## TG 20:3_34:0

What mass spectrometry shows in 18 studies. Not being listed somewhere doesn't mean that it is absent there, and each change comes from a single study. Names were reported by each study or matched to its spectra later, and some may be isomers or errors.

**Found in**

- blood plasma (Homo sapiens)	4 studies
- liver (Mus musculus)	2 studies
- blood serum (Homo sapiens)	1 study
- adipose stem cells (Homo sapiens)	1 study
- umbilical cord blood plasma (Homo sapiens)	1 study
- MCF-7 cells (Homo sapiens)	1 study
- T-47D cells (Homo sapiens)	1 study
- feces (Homo sapiens)	1 study
- A549 cells (Homo sapiens)	1 study
- T3M4 cells (Homo sapiens)	1 study
- bone marrow-derived macrophages (Mus musculus)	1 study
- liver tumor (Mus musculus)	1 study
- blood plasma (Mus musculus)	1 study
- brain (Mus musculus)	1 study
- white adipose tissue (Myotis lucifugus)	1 study

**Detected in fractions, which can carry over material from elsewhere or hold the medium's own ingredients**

- SH-SY5Y cells, endolysosomes (Homo sapiens)	1 study

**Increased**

- LCT-MCT ketogenic diet vs control diet [plasma of mice bearing WM3000 human melanoma xenografts]: 1.5x (n=12)
- acetylated LDL preload vs untreated [bone marrow-derived macrophages from male C57BL/6J mice]: 8.3x (n=4)
- TLR3 ligand (48 h) vs untreated [bone marrow-derived macrophages from male C57BL/6J mice]: 15x (n=4)
- TLR4 ligand (48 h) vs untreated [bone marrow-derived macrophages from male C57BL/6J mice]: 19x (n=4)
- TLR3 ligand (48 h) vs no ligand, both preloaded with acetylated LDL [bone marrow-derived macrophages from male C57BL/6J mice]: 3.3x (n=4); this study has 2 more such comparisons
- TLR3 ligand (24 h) vs untreated [bone marrow-derived macrophages differentiated in culture from C57BL/6J mice]: 4x (n=4)
- TLR4 ligand (24 h) vs untreated [bone marrow-derived macrophages differentiated in culture from C57BL/6J mice]: 3.2x (n=4)
- TLR3 ligand (48 h) vs untreated [bone marrow-derived macrophages differentiated in culture from C57BL/6J mice]: 17x (n=4)
- TLR4 ligand (48 h) vs untreated [bone marrow-derived macrophages differentiated in culture from C57BL/6J mice]: 7.9x (n=4)
- TLR7 ligand (48 h) vs untreated [bone marrow-derived macrophages differentiated in culture from C57BL/6J mice]: 1.6x (n=4)
- TLR3 ligand (48 h) vs untreated, wild type [bone marrow-derived macrophages from C57BL/6J mice]: 9.1x (n=3)
- TLR4 ligand (48 h) vs untreated, wild type [bone marrow-derived macrophages from C57BL/6J mice]: 7.8x (n=4)
- TLR4 ligand (48 h) vs untreated, TRIF knockout [bone marrow-derived macrophages from C57BL/6J mice]: 2.1x (n=3)
- TLR3 ligand (48 h) vs untreated [bone marrow-derived macrophages from C57BL/6J mice]: 23x (n=4)
- TLR4 ligand (48 h) vs untreated [bone marrow-derived macrophages from C57BL/6J mice]: 11x (n=4)
- TLR7 ligand (48 h) vs untreated [bone marrow-derived macrophages from C57BL/6J mice]: 4x (n=4)
- TLR4 ligand (48 h) vs untreated, in MyD88 knockout [bone marrow-derived macrophages from C57BL/6J mice]: 2.6x (n=4)
- TLR3 ligand vs untreated [bone marrow-derived macrophages from C57BL/6J mice, wild-type]: 9.5x (n=4)
- TLR4 ligand vs untreated [bone marrow-derived macrophages from C57BL/6J mice, wild-type]: 3.6x (n=4)
- TLR4 ligand plus interferon-gamma vs untreated [bone marrow-derived macrophages from C57BL/6J mice, wild-type]: 11x (n=4)
- TLR4 ligand plus interferon-gamma vs untreated, in IFNAR knockout cells [bone marrow-derived macrophages from C57BL/6J mice, IFNAR knockout]: 4.7x (n=4)
- chronic 10% CCl4 vs olive oil control [liver of adult male mice]: 2.6x (n=6)
- tumor vs adjacent liver, high fat diet with diethylnitrosamine [hepatocellular carcinoma tumor tissue of adult male C57BL/6N mice vs liver of adult male C57BL/6N mice]: 5.9x (n=4)
- giredestrant (1 nM, 7 days) vs DMSO [human MCF-7 breast cancer cells]: 4x (n=4)
- palbociclib (200 nM, 7 days) vs DMSO [human MCF-7 breast cancer cells]: 3.1x (n=4)
- giredestrant plus palbociclib (7 days) vs DMSO [human MCF-7 breast cancer cells]: 18x (n=4)
- giredestrant (1 nM, 7 days) vs DMSO [human T-47D breast cancer cells]: 1.9x (n=4)
- palbociclib (200 nM, 7 days) vs DMSO [human T-47D breast cancer cells]: 1.7x (n=4)
- giredestrant plus palbociclib (7 days) vs DMSO [human T-47D breast cancer cells]: 3.3x (n=4)

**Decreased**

- TLR2 ligand (48 h) vs untreated [bone marrow-derived macrophages from male C57BL/6J mice]: 1.7x (n=4)
- TLR9 ligand (48 h) vs untreated [bone marrow-derived macrophages from male C57BL/6J mice]: 1.8x (n=4)
- TLR4 ligand vs untreated, in IFNAR knockout cells [bone marrow-derived macrophages from C57BL/6J mice, IFNAR knockout]: 2.1x (n=4)